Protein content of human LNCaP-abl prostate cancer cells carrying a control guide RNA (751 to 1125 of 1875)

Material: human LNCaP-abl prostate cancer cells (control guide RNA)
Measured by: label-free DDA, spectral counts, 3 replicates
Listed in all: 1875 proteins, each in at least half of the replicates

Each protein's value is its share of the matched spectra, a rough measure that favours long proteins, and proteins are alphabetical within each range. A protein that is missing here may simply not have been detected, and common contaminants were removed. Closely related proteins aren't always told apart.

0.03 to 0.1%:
gene	description
ACTC1	Actin, alpha cardiac muscle 1
AGK	Acylglycerol kinase, mitochondrial
ALDH2	Aldehyde dehydrogenase, mitochondrial
ANP32E	Acidic leucine-rich nuclear phosphoprotein 32 family member E
AP2A2	AP-2 complex subunit alpha-2
ASNS	Asparagine synthetase [glutamine-hydrolyzing]
B4DLN1	Mitochondrial dicarboxylate carrier
BCAP31	B-cell receptor-associated protein 31
BLVRA	Biliverdin reductase A
C1QBP	Complement component 1 Q subcomponent-binding protein, mitochondrial
CBX5	Chromobox protein homolog 5
CCDC47	PAT complex subunit CCDC47
CDK1	Cyclin dependent kinase 1
CELF1	CUG triplet repeat, RNA binding protein 1, isoform CRA_c
CENPV	Centromere protein V
CIAPIN1	Anamorsin
CKAP2	Cytoskeleton-associated protein 2
CMPK1	UMP-CMP kinase
COPS6	COP9 signalosome complex subunit 6
CUL2	Cullin-2
CYC1	Cytochrome c1, heme protein, mitochondrial
DBN1	Drebrin
DCXR	L-xylulose reductase
DDX27	Probable ATP-dependent RNA helicase DDX27
DNAJA2	DnaJ homolog subfamily A member 2
DNAJC9	DnaJ homolog subfamily C member 9
DUT	Deoxyuridine 5'-triphosphate nucleotidohydrolase, mitochondrial
EBNA1BP2	EBNA1 binding protein 2
EDC4	Enhancer of mRNA-decapping protein 4
EIF1AX	Eukaryotic translation initiation factor 1A, X-chromosomal
EIF3G	Eukaryotic translation initiation factor 3 subunit G
EIF3M	Eukaryotic translation initiation factor 3 subunit M
ENAH	Protein enabled homolog
ERLIN2	Erlin-2
FDPS	Farnesyl pyrophosphate synthase
FERMT2	Fermitin family homolog 2
G3BP2	Ras GTPase-activating protein-binding protein 2
GNL3	Guanine nucleotide-binding protein-like 3
GNPDA1	Glucosamine-6-phosphate deaminase 1
GSR	Glutathione reductase, mitochondrial
H2AZ1	Histone H2A.Z
HACD3	Very-long-chain (3R)-3-hydroxyacyl-CoA dehydratase
HDAC1	Histone deacetylase 1
HDGFL2	Hepatoma-derived growth factor-related protein 2
HMGA1	High mobility group protein HMG-I/HMG-Y
IGF2BP2	Insulin-like growth factor 2 mRNA-binding protein 2
LARP1	La-related protein 1
LMAN1	Protein ERGIC-53
LSM4	U6 snRNA-associated Sm-like protein LSm4
LUC7L3	Luc7-like protein
MACROH2A2	Core histone macro-H2A.2
MAGOH	Protein mago nashi homolog
MANF	Mesencephalic astrocyte-derived neurotrophic factor
MAP2K2	Dual specificity mitogen-activated protein kinase kinase 2
MCTS1	Malignant T-cell-amplified sequence 1
MRE11	Double-strand break repair protein MRE11
MSH6	DNA mismatch repair protein
MTA2	Metastasis-associated protein MTA2
MYG1	MYG1 exonuclease
NAA50	N-alpha-acetyltransferase 50
NACA	Nascent polypeptide-associated complex subunit alpha, muscle-specific form
NOC2L	Nucleolar complex protein 2 homolog
NUCKS1	Nuclear ubiquitous casein and cyclin-dependent kinase substrate 1
NUP155	Nuclear pore complex protein Nup155
PAFAH1B3	Platelet-activating factor acetylhydrolase IB subunit alpha1
PBK	Lymphokine-activated killer T-cell-originated protein kinase
PDCD6	Programmed cell death protein 6
PEPD	Xaa-Pro dipeptidase
PES1	Pescadillo homolog
PGM1	Phosphoglucomutase-1
PGM3	Phosphoacetylglucosamine mutase
PHF5A	PHD finger-like domain-containing protein 5A
PHF6	PHD finger protein 6
PLRG1	Pleiotropic regulator 1
PMPCB	Mitochondrial-processing peptidase subunit beta
POLDIP3	Polymerase delta-interacting protein 3
PREP	Prolyl endopeptidase
PRRC2A	Protein PRRC2A
PSMB3	Proteasome subunit beta type-3
PSMB4	Proteasome subunit beta type-4
PSMB6	Proteasome subunit beta type-6
PSMB7	Proteasome subunit beta type-7
PSMD8	26S proteasome non-ATPase regulatory subunit 8
PSMD9	26S proteasome non-ATPase regulatory subunit 9
RAB5C	Ras-related protein Rab-5C
RAB6A	Ras-related protein Rab-6A
RBM25	RNA-binding protein 25
RFC2	Replication factor C subunit 2
RFC3	Replication factor C subunit 3
RNPS1	RNA-binding protein with serine-rich domain 1
RPL29	60S ribosomal protein L29
RPL37A	Large ribosomal subunit protein eL43
RPRD1A	Regulation of nuclear pre-mRNA domain-containing protein 1A
RPRD1B	Regulation of nuclear pre-mRNA domain-containing protein 1B
RPS24	Small ribosomal subunit protein eS24
RRP1B	Ribosomal RNA processing protein 1 homolog B
RRS1	Ribosome biogenesis regulatory protein homolog
SAE1	SUMO-activating enzyme subunit 1
SAR1A	Small COPII coat GTPase SAR1A
SARNP	SAP domain-containing ribonucleoprotein
SEC31A	Protein transport protein Sec31A
SEPHS1	Selenide, water dikinase 1
SF3A2	Splicing factor 3A subunit 2
SLC25A1	Tricarboxylate transport protein, mitochondrial
SLC25A13	Electrogenic aspartate/glutamate antiporter SLC25A13, mitochondrial
SLC25A24	Mitochondrial adenyl nucleotide antiporter SLC25A24
SLFN11	Schlafen family member 11
SLIRP	SRA stem-loop-interacting RNA-binding protein, mitochondrial
SNRNP40	U5 small nuclear ribonucleoprotein 40 kDa protein
SNRPD3	Small nuclear ribonucleoprotein Sm D3
SNW1	SNW domain-containing protein 1
SOD2	Superoxide dismutase [Mn], mitochondrial
SRI	Sorcin
STMN1	Stathmin
STT3A	Dolichyl-diphosphooligosaccharide--protein glycosyltransferase subunit STT3A
SUCLA2	Succinate--CoA ligase
SUCLG1	Succinate--CoA ligase [ADP/GDP-forming] subunit alpha, mitochondrial
SUMO1	Small ubiquitin like modifier 1
TBCB	Tubulin-folding cofactor B
TIMM44	Mitochondrial import inner membrane translocase subunit TIM44
TRMT10C	tRNA methyltransferase 10 homolog C
TSN	Translin
U2SURP	U2 snRNP-associated SURP motif-containing protein
UBAP2L	Ubiquitin-associated protein 2-like
UCHL3	Ubiquitin carboxyl-terminal hydrolase isozyme L3
USP14	Ubiquitin carboxyl-terminal hydrolase 14
VARS1	Valine--tRNA ligase
XPNPEP1	Xaa-Pro aminopeptidase 1
XPO5	Exportin-5
YBX3	Y-box-binding protein 3

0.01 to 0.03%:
gene_name	description
AASDHPPT	L-aminoadipate-semialdehyde dehydrogenase-phosphopantetheinyl transferase
ABCD3	ATP-binding cassette sub-family D member 3
ACP1	Low molecular weight phosphotyrosine protein phosphatase
ADH5	Alcohol dehydrogenase class-3
ADRM1	Proteasomal ubiquitin receptor ADRM1
ADSS2	Adenylosuccinate synthetase isozyme 2
AFG3L2	Mitochondrial inner membrane m-AAA protease component AFG3L2
AIMP2	Aminoacyl tRNA synthase complex-interacting multifunctional protein 2
AIP	AH receptor-interacting protein
AKAP8L	A-kinase anchor protein 8-like
ALDH3A2	Aldehyde dehydrogenase
ALDOC	Fructose-bisphosphate aldolase C
AP1G1	AP-1 complex subunit gamma-1
AP2B1	AP-2 complex subunit beta
AP2M1	AP-2 complex subunit mu
ARL3	ADP-ribosylation factor-like protein 3
ARPC2	Actin-related protein 2/3 complex subunit 2
ATAD1	Outer mitochondrial transmembrane helix translocase
ATXN10	Ataxin-10
ATXN2L	Ataxin-2-like protein
BLTP3A	Bridge-like lipid transfer protein family member 3A
CADM1	Cell adhesion molecule 1
CALU	Calumenin
CCAR1	Cell division cycle and apoptosis regulator protein 1
CCDC124	Coiled-coil domain-containing protein 124
CDC42	Cell division control protein 42 homolog
CDV3	Protein CDV3 homolog
CFL2	Cofilin-2
CHTOP	Chromatin target of PRMT1
CLINT1	Clathrin interactor 1
COX5B	Cytochrome c oxidase subunit 5B, mitochondrial
COX6B1	Cytochrome c oxidase subunit 6B1
COX6C	Cytochrome c oxidase subunit 6C
CPNE1	Copine-1
CPSF6	Cleavage and polyadenylation specificity factor subunit 6
CPSF7	Cleavage and polyadenylation specificity factor subunit 7
CRKL	Crk-like protein
CRYZ	Quinone oxidoreductase
CSK	Tyrosine-protein kinase CSK
CSNK2A2	Casein kinase II subunit alpha'
CSRP2	Cysteine and glycine-rich protein 2
CSTF2	Cleavage stimulation factor subunit 2
CSTF3	Cleavage stimulation factor subunit 3
CTBP2	C-terminal-binding protein 2
CTH	Cystathionine gamma-lyase
CTNND1	Catenin delta-1
CUL3	Cullin-3
CYRIB	CYFIP related Rac1 interactor B
DAZAP1	DAZ-associated protein 1
DDAH1	N(G),N(G)-dimethylarginine dimethylaminohydrolase 1
DDOST	Dolichyl-diphosphooligosaccharide--protein glycosyltransferase 48 kDa subunit
DDX47	Probable ATP-dependent RNA helicase DDX47
DENR	Density-regulated protein
DHCR7	7-dehydrocholesterol reductase
DLD	Dihydrolipoyl dehydrogenase, mitochondrial
DNPH1	5-hydroxymethyl-dUMP N-hydrolase
DRG1	Developmentally-regulated GTP-binding protein 1
DTYMK	Thymidylate kinase
DYNC1I2	Cytoplasmic dynein 1 intermediate chain 2
DYNC1LI1	Cytoplasmic dynein 1 light intermediate chain 1
E7EVH7	Kinesin light chain
ECI1	Enoyl-CoA delta isomerase 1, mitochondrial
ECI2	Enoyl-CoA delta isomerase 2
EDF1	Endothelial differentiation-related factor 1
EEF1A2	Elongation factor 1-alpha
EEF1E1	Eukaryotic translation elongation factor 1 epsilon-1
EIF2B1	Translation initiation factor eIF2B subunit alpha
EIF3K	Eukaryotic translation initiation factor 3 subunit K
EIF4A2	Eukaryotic initiation factor 4A-II
EIF6	Eukaryotic translation initiation factor 6
ELOB	Elongin-B
ELOC	Elongin-C
EMD	Emerin
ERO1A	ERO1-like protein alpha
ERP44	Endoplasmic reticulum resident protein 44
ESYT1	Extended synaptotagmin-1
FAHD1	Oxaloacetate tautomerase FAHD1, mitochondrial
FAHD2A	Oxaloacetate tautomerase FAHD2A, mitochondrial
FAM50A	Protein FAM50A
FANCI	FA complementation group I
FAU	Ubiquitin-like FUBI-ribosomal protein eS30 fusion protein
FH	Fumarate hydratase, mitochondrial
FKBP1A	Peptidyl-prolyl cis-trans isomerase FKBP1A
FKBP5	Peptidyl-prolyl cis-trans isomerase FKBP5
FLOT1	Flotillin-1
FLOT2	Flotillin
FTSJ3	pre-rRNA 2'-O-ribose RNA methyltransferase FTSJ3
FXR1	RNA-binding protein FXR1
FXR2	FMR1 autosomal homolog 2
GALK1	Galactokinase
GMFB	Glia maturation factor beta
GNL1	Guanine nucleotide-binding protein-like 1
GPS1	COP9 signalosome complex subunit 1
GRPEL1	GrpE protein homolog 1, mitochondrial
GSTK1	Glutathione S-transferase kappa 1
GSTM3	Glutathione S-transferase Mu 3
HAGH	Hydroxyacylglutathione hydrolase, mitochondrial
HAT1	Histone acetyltransferase type B catalytic subunit
HDAC2	Histone deacetylase 2
HDDC2	5'-deoxynucleotidase HDDC2
HDHD5	Haloacid dehalogenase-like hydrolase domain-containing 5
HIBADH	3-hydroxyisobutyrate dehydrogenase, mitochondrial
HIBCH	3-hydroxyisobutyryl-CoA hydrolase, mitochondrial
HMOX2	Heme oxygenase 2
HNRNPH2	Heterogeneous nuclear ribonucleoprotein H2
HSDL2	Hydroxysteroid dehydrogenase-like protein 2
HSPBP1	Hsp70-binding protein 1
IK	Protein Red
ILKAP	Integrin-linked kinase-associated serine/threonine phosphatase 2C
IRS4	Insulin receptor substrate 4
ITGB1	Integrin beta
JUP	Junction plakoglobin
KCTD12	BTB/POZ domain-containing protein KCTD12
KPNA1	Importin subunit alpha-5
LANCL1	Glutathione S-transferase LANCL1
LMAN2	Vesicular integral-membrane protein VIP36
LSM6	U6 snRNA-associated Sm-like protein LSm6
MAPK3	Mitogen-activated protein kinase 3
MAT2B	Methionine adenosyltransferase 2 subunit beta
ME2	NAD-dependent malic enzyme, mitochondrial
MPI	Mannose-6-phosphate isomerase
MRPL46	Large ribosomal subunit protein mL46
MYEF2	Myelin expression factor 2
NCAPD2	Condensin complex subunit 1
NCAPH	Condensin complex subunit 2
NCBP1	Nuclear cap-binding protein subunit 1
NDRG1	Protein NDRG1
NDUFAF2	NADH dehydrogenase [ubiquinone] 1 alpha subcomplex assembly factor 2
NHLRC2	NHL repeat-containing protein 2
NIPSNAP1	Protein NipSnap homolog 1
NSDHL	Sterol-4-alpha-carboxylate 3-dehydrogenase, decarboxylating
NUTF2	Nuclear transport factor 2
OCIAD1	OCIA domain-containing protein 1
OGDH	2-oxoglutarate dehydrogenase complex component E1
PABPN1	Polyadenylate-binding protein 2
PAFAH1B2	Platelet-activating factor acetylhydrolase IB subunit alpha2
PCNP	PEST proteolytic signal-containing nuclear protein
PELP1	Proline-, glutamic acid- and leucine-rich protein 1
PFDN2	Prefoldin subunit 2
PFKL	ATP-dependent 6-phosphofructokinase, liver type
PFN2	Profilin-2
PGAM5	Serine/threonine-protein phosphatase PGAM5, mitochondrial
PGM2	Phosphopentomutase
PGP	Glycerol-3-phosphate phosphatase
PGRMC1	Membrane-associated progesterone receptor component 1
PIN4	Peptidyl-prolyl cis-trans isomerase NIMA-interacting 4
PITPNB	Phosphatidylinositol transfer protein beta isoform
PITRM1	Presequence protease, mitochondrial
PMPCA	Mitochondrial-processing peptidase subunit alpha
PNPT1	Polyribonucleotide nucleotidyltransferase 1, mitochondrial
PPA2	Inorganic pyrophosphatase 2, mitochondrial
PPIL1	Peptidyl-prolyl cis-trans isomerase-like 1
PPP5C	Serine/threonine-protein phosphatase 5
PRMT1	Protein arginine N-methyltransferase 1
PRPF6	Pre-mRNA-processing factor 6
PSMD10	26S proteasome non-ATPase regulatory subunit 10
PSMD14	26S proteasome non-ATPase regulatory subunit 14
PSME2	Proteasome activator complex subunit 2
PSPH	Phosphoserine phosphatase
PTBP2	Polypyrimidine tract-binding protein 2
PTCD3	Small ribosomal subunit protein mS39
PURA	Transcriptional activator protein Pur-alpha
RAB14	Ras-related protein Rab-14
RAB21	Ras-related protein Rab-21
RAB35	Ras-related protein Rab-35
RADX	RPA-related protein RADX
RBM26	RNA-binding protein 26
RBM8A	RNA-binding protein 8A
RCN1	Reticulocalbin-1
RNPEP	Aminopeptidase B
RO60	RNA-binding protein RO60
RPA2	Replication protein A 32 kDa subunit
RPLP2	Large ribosomal subunit protein P2
RPN2	Dolichyl-diphosphooligosaccharide--protein glycosyltransferase subunit 2
RPS15	Small ribosomal subunit protein uS19
RPS23	Small ribosomal subunit protein uS12
RPS29	Small ribosomal subunit protein uS14
RRM1	Ribonucleoside-diphosphate reductase large subunit
RRP1	Ribosomal RNA processing protein 1 homolog A
RTN4	Reticulon-4
SAMM50	Sorting and assembly machinery component 50 homolog
SBDS	Ribosome maturation protein SBDS
SCFD1	Sec1 family domain-containing protein 1
SCRN1	Secernin-1
SDHB	Succinate dehydrogenase [ubiquinone] iron-sulfur subunit, mitochondrial
SEC61A1	SEC61 translocon subunit alpha 1
SEC63	Translocation protein SEC63 homolog
SF3B6	Splicing factor 3B subunit 6
SH3GL1	Endophilin-A2
SLC16A1	Monocarboxylate transporter 1
SLC1A5	Neutral amino acid transporter B(0)
SLC25A4	ADP/ATP translocase 1
SNRPB2	U2 small nuclear ribonucleoprotein B''
SNRPE	Small nuclear ribonucleoprotein E
SNRPF	Small nuclear ribonucleoprotein F
SNX6	Sorting nexin
SORD	Sorbitol dehydrogenase
SRP54	Signal recognition particle subunit SRP54
SRP9	Signal recognition particle 9 kDa protein
SRRM1	Serine/arginine repetitive matrix protein 1
SRSF10	Serine/arginine-rich splicing factor 10
SRSF11	Serine and arginine rich splicing factor 11
SRSF4	Serine/arginine-rich splicing factor 4
SRSF5	Serine/arginine-rich splicing factor 5
STAG2	Cohesin subunit SA-2
STOML2	Stomatin-like protein 2, mitochondrial
STRBP	Spermatid perinuclear RNA-binding protein
SUCLG2	Succinate--CoA ligase [GDP-forming] subunit beta, mitochondrial
SUPT5H	Transcription elongation factor SPT5
TACO1	Translational activator of cytochrome c oxidase 1
TBL3	Transducin beta-like protein 3
TECR	Very-long-chain enoyl-CoA reductase
TES	Testin
TFG	Trafficking from ER to golgi regulator
THUMPD1	THUMP domain-containing protein 1
TIAL1	Nucleolysin TIAR
TIMM13	Mitochondrial import inner membrane translocase subunit Tim13
TMED9	Transmembrane emp24 domain-containing protein 9
TMX1	Thioredoxin-related transmembrane protein 1
TOMM22	Mitochondrial import receptor subunit TOM22 homolog
TPD52L2	Tumor protein D54
TRIP13	Pachytene checkpoint protein 2 homolog
TSNAX	Translin-associated protein X
TTC1	Tetratricopeptide repeat protein 1
TUBA1C	Tubulin alpha-1C chain
TXNDC12	Thioredoxin domain-containing protein 12
TXNDC17	Thioredoxin domain-containing protein 17
UBE2I	SUMO-conjugating enzyme UBC9
UBE2K	Ubiquitin-conjugating enzyme E2 K
UBE2L3	Ubiquitin-conjugating enzyme E2 L3
UBTF	Nucleolar transcription factor 1
UGP2	UTP--glucose-1-phosphate uridylyltransferase
UMPS	Uridine 5'-monophosphate synthase
USP39	Ubiquitin carboxyl-terminal hydrolase 39
VPS29	Vacuolar protein sorting-associated protein 29
VRK1	Serine/threonine-protein kinase VRK1
VTA1	Vacuolar protein sorting-associated protein VTA1 homolog
WBP11	WW domain-binding protein 11
WDR18	WD repeat-containing protein 18
WDR36	WD repeat-containing protein 36
WDR43	WD repeat-containing protein 43
XPOT	Exportin-T
ZFR	Zinc finger RNA-binding protein
ZMPSTE24	CAAX prenyl protease 1 homolog
ZRANB2	Zinc finger Ran-binding domain-containing protein 2